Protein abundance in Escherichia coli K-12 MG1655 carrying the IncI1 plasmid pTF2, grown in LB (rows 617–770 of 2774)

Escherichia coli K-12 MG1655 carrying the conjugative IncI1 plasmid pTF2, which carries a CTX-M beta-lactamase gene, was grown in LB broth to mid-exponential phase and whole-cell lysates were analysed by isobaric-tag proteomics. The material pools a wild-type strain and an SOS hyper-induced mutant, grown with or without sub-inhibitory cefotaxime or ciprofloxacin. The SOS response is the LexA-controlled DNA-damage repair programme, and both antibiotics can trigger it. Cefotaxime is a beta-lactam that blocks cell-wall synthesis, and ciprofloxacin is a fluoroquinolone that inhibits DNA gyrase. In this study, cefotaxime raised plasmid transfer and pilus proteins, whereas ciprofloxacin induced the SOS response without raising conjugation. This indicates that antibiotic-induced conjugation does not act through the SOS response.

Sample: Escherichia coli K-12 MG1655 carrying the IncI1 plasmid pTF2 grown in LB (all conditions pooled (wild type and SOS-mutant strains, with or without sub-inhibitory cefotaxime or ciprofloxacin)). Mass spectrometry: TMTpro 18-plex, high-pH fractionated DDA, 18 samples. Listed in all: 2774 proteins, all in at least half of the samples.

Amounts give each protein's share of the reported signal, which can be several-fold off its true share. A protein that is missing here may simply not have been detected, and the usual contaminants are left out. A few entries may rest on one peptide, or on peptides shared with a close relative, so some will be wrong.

{"rank": 617, "gene": "tgt", "protein_name": "tRNA-guanine transglycosylase", "share (%)": 0.04}
{"rank": 618, "gene": "ybeX", "protein_name": "CorC-HlyC family protein YbeX", "share (%)": 0.04}
{"rank": 619, "gene": "uspD", "protein_name": "universal stress protein D", "share (%)": 0.04}
{"rank": 620, "gene": "purC", "protein_name": "phosphoribosylaminoimidazole-succinocarboxamide synthase", "share (%)": 0.04}
{"rank": 621, "gene": "ispH", "protein_name": "4-hydroxy-3-methylbut-2-enyl diphosphate reductase", "share (%)": 0.04}
{"rank": 622, "gene": "rpsK", "protein_name": "30S ribosomal subunit protein S11", "share (%)": 0.04}
{"rank": 623, "gene": "ltaE", "protein_name": "low-specificity L-threonine aldolase", "share (%)": 0.04}
{"rank": 624, "gene": "fecA", "protein_name": "ferric citrate outer membrane transporter", "share (%)": 0.04}
{"rank": 625, "gene": "pstS", "protein_name": "phosphate ABC transporter periplasmic binding protein", "share (%)": 0.04}
{"rank": 626, "gene": "azoR", "protein_name": "FMN dependent NADH:quinone oxidoreductase", "share (%)": 0.04}
{"rank": 627, "gene": "xthA", "protein_name": "exodeoxyribonuclease III", "share (%)": 0.04}
{"rank": 628, "gene": "ynfE", "protein_name": "putative selenate reductase YnfE", "share (%)": 0.04}
{"rank": 629, "gene": "pgl", "protein_name": "6-phosphogluconolactonase", "share (%)": 0.04}
{"rank": 630, "gene": "hemE", "protein_name": "uroporphyrinogen decarboxylase", "share (%)": 0.04}
{"rank": 631, "gene": "selA", "protein_name": "selenocysteine synthase", "share (%)": 0.04}
{"rank": 632, "gene": "panB", "protein_name": "3-methyl-2-oxobutanoate hydroxymethyltransferase", "share (%)": 0.04}
{"rank": 633, "gene": "yfiF", "protein_name": "putative methyltransferase YfiF", "share (%)": 0.04}
{"rank": 634, "gene": "ygiM", "protein_name": "putative signal transduction protein (SH3 domain)", "share (%)": 0.04}
{"rank": 635, "gene": "tldD", "protein_name": "metalloprotease subunit TldD", "share (%)": 0.039}
{"rank": 636, "gene": "glpT", "protein_name": "sn-glycerol 3-phosphate:phosphate antiporter", "share (%)": 0.039}
{"rank": 637, "gene": "ppx", "protein_name": "exopolyphosphatase", "share (%)": 0.039}
{"rank": 638, "gene": "trpA", "protein_name": "tryptophan synthase subunit alpha", "share (%)": 0.039}
{"rank": 639, "gene": "ygiF", "protein_name": "inorganic triphosphatase", "share (%)": 0.039}
{"rank": 640, "gene": "yheS", "protein_name": "putative ATP-binding protein YheS", "share (%)": 0.039}
{"rank": 641, "gene": "yhbO", "protein_name": "protein/nucleic acid deglycase 2", "share (%)": 0.039}
{"rank": 642, "gene": "yfbU", "protein_name": "PF03887 family protein YfbU", "share (%)": 0.039}
{"rank": 643, "gene": "secD", "protein_name": "Sec translocon accessory complex subunit SecD", "share (%)": 0.039}
{"rank": 644, "gene": "proA", "protein_name": "glutamate-5-semialdehyde dehydrogenase", "share (%)": 0.039}
{"rank": 645, "gene": "ygfK", "protein_name": "putative oxidoreductase, Fe-S subunit", "share (%)": 0.039}
{"rank": 646, "gene": "ldcC", "protein_name": "lysine decarboxylase 2", "share (%)": 0.039}
{"rank": 647, "gene": "dksA", "protein_name": "RNA polymerase-binding transcription factor DksA", "share (%)": 0.039}
{"rank": 648, "gene": "sohB", "protein_name": "S49 peptidase family protein", "share (%)": 0.038}
{"rank": 649, "gene": "atpH", "protein_name": "ATP synthase F1 complex subunit delta", "share (%)": 0.038}
{"rank": 650, "gene": "pflA", "protein_name": "pyruvate formate-lyase activating enzyme", "share (%)": 0.038}
{"rank": 651, "gene": "obgE", "protein_name": "", "share (%)": 0.038}
{"rank": 652, "gene": "ribB", "protein_name": "3,4-dihydroxy-2-butanone-4-phosphate synthase", "share (%)": 0.038}
{"rank": 653, "gene": "ftsA", "protein_name": "cell division protein FtsA", "share (%)": 0.038}
{"rank": 654, "gene": "yajO", "protein_name": "1-deoxyxylulose-5-phosphate synthase YajO", "share (%)": 0.038}
{"rank": 655, "gene": "zapB", "protein_name": "cell division factor ZapB", "share (%)": 0.038}
{"rank": 656, "gene": "rpmA", "protein_name": "50S ribosomal subunit protein L27", "share (%)": 0.038}
{"rank": 657, "gene": "amn", "protein_name": "AMP nucleosidase", "share (%)": 0.038}
{"rank": 658, "gene": "rpsP", "protein_name": "30S ribosomal subunit protein S16", "share (%)": 0.038}
{"rank": 659, "gene": "elaB", "protein_name": "tail-anchored inner membrane protein ElaB", "share (%)": 0.038}
{"rank": 660, "gene": "ydcH", "protein_name": "DUF465 domain-containing protein YdcH", "share (%)": 0.038}
{"rank": 661, "gene": "ytfQ", "protein_name": "galactofuranose ABC transporter periplasmic binding protein", "share (%)": 0.038}
{"rank": 662, "gene": "rpsO", "protein_name": "30S ribosomal subunit protein S15", "share (%)": 0.038}
{"rank": 663, "gene": "dsbG", "protein_name": "protein sulfenic acid reductase and chaperone DsbG", "share (%)": 0.038}
{"rank": 664, "gene": "fucI", "protein_name": "L-fucose isomerase", "share (%)": 0.038}
{"rank": 665, "gene": "glnB", "protein_name": "nitrogen regulatory protein PII-1", "share (%)": 0.038}
{"rank": 666, "gene": "mppA", "protein_name": "murein tripeptide ABC transporter periplasmic binding protein", "share (%)": 0.037}
{"rank": 667, "gene": "yhjG", "protein_name": "AsmA family protein YhjG", "share (%)": 0.037}
{"rank": 668, "gene": "ssb", "protein_name": "ssDNA-binding protein", "share (%)": 0.037}
{"rank": 669, "gene": "galM", "protein_name": "galactose-1-epimerase", "share (%)": 0.037}
{"rank": 670, "gene": "uxuB", "protein_name": "D-mannonate oxidoreductase", "share (%)": 0.037}
{"rank": 671, "gene": "glyQ", "protein_name": "glycine--tRNA ligase subunit alpha", "share (%)": 0.037}
{"rank": 672, "gene": "ydhQ", "protein_name": "putative adhesin-related protein YdhQ", "share (%)": 0.037}
{"rank": 673, "gene": "yjdC", "protein_name": "putative DNA-binding transcriptional regulator YjdC", "share (%)": 0.037}
{"rank": 674, "gene": "yceH", "protein_name": "DUF480 domain-containing protein YceH", "share (%)": 0.037}
{"rank": 675, "gene": "rcsD", "protein_name": "RcsD phosphotransferase", "share (%)": 0.037}
{"rank": 676, "gene": "rpmG", "protein_name": "50S ribosomal subunit protein L33", "share (%)": 0.037}
{"rank": 677, "gene": "hypB", "protein_name": "hydrogenase isoenzymes nickel incorporation protein HypB", "share (%)": 0.037}
{"rank": 678, "gene": "glnE", "protein_name": "fused glutamine synthetase deadenylase/glutamine synthetase adenylyltransferase", "share (%)": 0.037}
{"rank": 679, "gene": "gnsB", "protein_name": "protein GnsB", "share (%)": 0.037}
{"rank": 680, "gene": "lptA", "protein_name": "lipopolysaccharide transport system protein LptA", "share (%)": 0.037}
{"rank": 681, "gene": "yihD", "protein_name": "DUF1040 domain-containing protein YihD", "share (%)": 0.037}
{"rank": 682, "gene": "murD", "protein_name": "UDP-N-acetylmuramoyl-L-alanine--D-glutamate ligase", "share (%)": 0.037}
{"rank": 683, "gene": "folE", "protein_name": "GTP cyclohydrolase 1", "share (%)": 0.037}
{"rank": 684, "gene": "ygiC", "protein_name": "putative acid--amine ligase YgiC", "share (%)": 0.037}
{"rank": 685, "gene": "rpmE", "protein_name": "50S ribosomal subunit protein L31", "share (%)": 0.037}
{"rank": 686, "gene": "btsT", "protein_name": "pyruvate:H(+) symporter", "share (%)": 0.037}
{"rank": 687, "gene": "sseA", "protein_name": "3-mercaptopyruvate sulfurtransferase", "share (%)": 0.036}
{"rank": 688, "gene": "pyrC", "protein_name": "dihydroorotase", "share (%)": 0.036}
{"rank": 689, "gene": "lpxA", "protein_name": "acyl-", "share (%)": 0.036}
{"rank": 690, "gene": "secY", "protein_name": "Sec translocon subunit SecY", "share (%)": 0.036}
{"rank": 691, "gene": "uxaB", "protein_name": "tagaturonate reductase", "share (%)": 0.036}
{"rank": 692, "gene": "helD", "protein_name": "DNA helicase IV", "share (%)": 0.036}
{"rank": 693, "gene": "ybjP", "protein_name": "DUF3828 domain-containing lipoprotein YbjP", "share (%)": 0.036}
{"rank": 694, "gene": "ldtB", "protein_name": "L,D-transpeptidase LdtB", "share (%)": 0.036}
{"rank": 695, "gene": "yffS", "protein_name": "uncharacterized protein YffS", "share (%)": 0.036}
{"rank": 696, "gene": "moaB", "protein_name": "protein MoaB", "share (%)": 0.036}
{"rank": 697, "gene": "yajL", "protein_name": "protein/nucleic acid deglycase 3", "share (%)": 0.036}
{"rank": 698, "gene": "rapZ", "protein_name": "RNase adaptor protein RapZ", "share (%)": 0.036}
{"rank": 699, "gene": "fruK", "protein_name": "1-phosphofructokinase", "share (%)": 0.036}
{"rank": 700, "gene": "ygaM", "protein_name": "DUF883 domain-containing protein YgaM", "share (%)": 0.036}
{"rank": 701, "gene": "fmt", "protein_name": "10-formyltetrahydrofolate:L-methionyl-tRNA(fMet) N-formyltransferase", "share (%)": 0.035}
{"rank": 702, "gene": "glpB", "protein_name": "anaerobic glycerol-3-phosphate dehydrogenase subunit B", "share (%)": 0.035}
{"rank": 703, "gene": "atpC", "protein_name": "ATP synthase F1 complex subunit epsilon", "share (%)": 0.035}
{"rank": 704, "gene": "yqjG", "protein_name": "glutathionyl-hydroquinone reductase YqjG", "share (%)": 0.035}
{"rank": 705, "gene": "hflX", "protein_name": "ribosome rescue factor HflX", "share (%)": 0.035}
{"rank": 706, "gene": "zapG", "protein_name": "Z-ring associated protein G", "share (%)": 0.035}
{"rank": 707, "gene": "ydjY", "protein_name": "4Fe-4S ferredoxin-type domain-containing protein YdjY", "share (%)": 0.035}
{"rank": 708, "gene": "ccp", "protein_name": "cytochrome c peroxidase", "share (%)": 0.035}
{"rank": 709, "gene": "opgD", "protein_name": "glucans biosynthesis protein D", "share (%)": 0.035}
{"rank": 710, "gene": "proC", "protein_name": "pyrroline-5-carboxylate reductase", "share (%)": 0.035}
{"rank": 711, "gene": "dxs", "protein_name": "1-deoxy-D-xylulose-5-phosphate synthase", "share (%)": 0.035}
{"rank": 712, "gene": "kdsB", "protein_name": "3-deoxy-manno-octulosonate cytidylyltransferase", "share (%)": 0.035}
{"rank": 713, "gene": "letB", "protein_name": "lipophilic envelope spanning tunnel", "share (%)": 0.035}
{"rank": 714, "gene": "asnA", "protein_name": "asparagine synthetase A", "share (%)": 0.035}
{"rank": 715, "gene": "nagC", "protein_name": "DNA-binding transcriptional dual regulator NagC", "share (%)": 0.035}
{"rank": 716, "gene": "lepB", "protein_name": "signal peptidase I", "share (%)": 0.035}
{"rank": 717, "gene": "dnaN", "protein_name": "beta sliding clamp", "share (%)": 0.035}
{"rank": 718, "gene": "qmcA", "protein_name": "PHB domain-containing protein QmcA", "share (%)": 0.035}
{"rank": 719, "gene": "ygiS", "protein_name": "putative deoxycholate binding periplasmic protein", "share (%)": 0.034}
{"rank": 720, "gene": "tdcB", "protein_name": "catabolic threonine dehydratase", "share (%)": 0.034}
{"rank": 721, "gene": "damX", "protein_name": "cell division protein DamX", "share (%)": 0.034}
{"rank": 722, "gene": "nadR", "protein_name": "DNA-binding transcriptional repressor/NMN adenylyltransferase NadR", "share (%)": 0.034}
{"rank": 723, "gene": "frsA", "protein_name": "fermentation-respiration switch protein", "share (%)": 0.034}
{"rank": 724, "gene": "rlmJ", "protein_name": "23S rRNA m(6)A2030 methyltransferase", "share (%)": 0.034}
{"rank": 725, "gene": "yqfB", "protein_name": "N(4)-acetylcytidine amidohydrolase", "share (%)": 0.034}
{"rank": 726, "gene": "frdC", "protein_name": "fumarate reductase membrane protein FrdC", "share (%)": 0.034}
{"rank": 727, "gene": "melA", "protein_name": "alpha-galactosidase", "share (%)": 0.034}
{"rank": 728, "gene": "glpX", "protein_name": "fructose-1,6-bisphosphatase 2", "share (%)": 0.034}
{"rank": 729, "gene": "add", "protein_name": "adenosine deaminase", "share (%)": 0.034}
{"rank": 730, "gene": "metL", "protein_name": "fused aspartate kinase/homoserine dehydrogenase 2", "share (%)": 0.034}
{"rank": 731, "gene": "ybiT", "protein_name": "putative ATP-binding protein YbiT", "share (%)": 0.034}
{"rank": 732, "gene": "yoaB", "protein_name": "RutC family protein YoaB", "share (%)": 0.034}
{"rank": 733, "gene": "dapA", "protein_name": "4-hydroxy-tetrahydrodipicolinate synthase", "share (%)": 0.034}
{"rank": 734, "gene": "dusA", "protein_name": "tRNA-dihydrouridine synthase A", "share (%)": 0.034}
{"rank": 735, "gene": "speB", "protein_name": "agmatinase", "share (%)": 0.034}
{"rank": 736, "gene": "aas", "protein_name": "fused 2-acylglycerophospho-ethanolamine acyltransferase/acyl-acyl carrier protein synthetase", "share (%)": 0.034}
{"rank": 737, "gene": "pepE", "protein_name": "peptidase E", "share (%)": 0.034}
{"rank": 738, "gene": "araF", "protein_name": "arabinose ABC transporter periplasmic binding protein", "share (%)": 0.034}
{"rank": 739, "gene": "tsx", "protein_name": "nucleoside-specific channel-forming protein Tsx", "share (%)": 0.034}
{"rank": 740, "gene": "cysQ", "protein_name": "3'(2'),5'-bisphosphate nucleotidase", "share (%)": 0.033}
{"rank": 741, "gene": "rluC", "protein_name": "23S rRNA pseudouridine(955/2504/2580) synthase", "share (%)": 0.033}
{"rank": 742, "gene": "usg", "protein_name": "putative semialdehyde dehydrogenase Usg", "share (%)": 0.033}
{"rank": 743, "gene": "rluB", "protein_name": "23S rRNA pseudouridine(2605) synthase", "share (%)": 0.033}
{"rank": 744, "gene": "fruA", "protein_name": "fructose-specific PTS multiphosphoryl transfer protein FruA", "share (%)": 0.033}
{"rank": 745, "gene": "kdgR", "protein_name": "DNA-binding transcriptional repressor KdgR", "share (%)": 0.033}
{"rank": 746, "gene": "lipA", "protein_name": "lipoyl synthase", "share (%)": 0.033}
{"rank": 747, "gene": "sufC", "protein_name": "Fe-S cluster scaffold complex subunit SufC", "share (%)": 0.033}
{"rank": 748, "gene": "dsbA", "protein_name": "thiol:disulfide oxidoreductase DsbA", "share (%)": 0.033}
{"rank": 749, "gene": "yajG", "protein_name": "putative lipoprotein YajG", "share (%)": 0.033}
{"rank": 750, "gene": "amyA", "protein_name": "alpha-amylase", "share (%)": 0.033}
{"rank": 751, "gene": "traU", "protein_name": "IncI1-type conjugal transfer protein TraU", "share (%)": 0.033}
{"rank": 752, "gene": "ftsK", "protein_name": "cell division DNA translocase FtsK", "share (%)": 0.033}
{"rank": 753, "gene": "dsdA", "protein_name": "D-serine ammonia-lyase", "share (%)": 0.033}
{"rank": 754, "gene": "msrB", "protein_name": "methionine sulfoxide reductase B", "share (%)": 0.033}
{"rank": 755, "gene": "codA", "protein_name": "cytosine/isoguanine deaminase", "share (%)": 0.033}
{"rank": 756, "gene": "yggS", "protein_name": "PLP homeostasis protein", "share (%)": 0.033}
{"rank": 757, "gene": "metE", "protein_name": "cobalamin-independent homocysteine transmethylase", "share (%)": 0.033}
{"rank": 758, "gene": "ygjR", "protein_name": "putative oxidoreductase YgjR", "share (%)": 0.033}
{"rank": 759, "gene": "iscU", "protein_name": "scaffold protein for iron-sulfur cluster assembly", "share (%)": 0.033}
{"rank": 760, "gene": "secB", "protein_name": "protein export chaperone SecB", "share (%)": 0.033}
{"rank": 761, "gene": "tyrB", "protein_name": "tyrosine aminotransferase", "share (%)": 0.033}
{"rank": 762, "gene": "lpxD", "protein_name": "UDP-3-O-(3-hydroxymyristoyl)glucosamine N-acyltransferase", "share (%)": 0.033}
{"rank": 763, "gene": "mlaC", "protein_name": "intermembrane phospholipid transport system - periplasmic binding protein", "share (%)": 0.033}
{"rank": 764, "gene": "yjgA", "protein_name": "putative ribosome biogenesis factor YjgA", "share (%)": 0.033}
{"rank": 765, "gene": "ddlB", "protein_name": "D-alanine--D-alanine ligase B", "share (%)": 0.033}
{"rank": 766, "gene": "ucpA", "protein_name": "oxidoreductase UcpA", "share (%)": 0.033}
{"rank": 767, "gene": "oppD", "protein_name": "murein tripeptide ABC transporter/oligopeptide ABC transporter ATP binding subunit OppD", "share (%)": 0.033}
{"rank": 768, "gene": "lcl[283]", "protein_name": "AAA family ATPase", "share (%)": 0.033}
{"rank": 769, "gene": "pyrF", "protein_name": "orotidine-5'-phosphate decarboxylase", "share (%)": 0.033}
{"rank": 770, "gene": "nuoI", "protein_name": "NADH:quinone oxidoreductase subunit I", "share (%)": 0.033}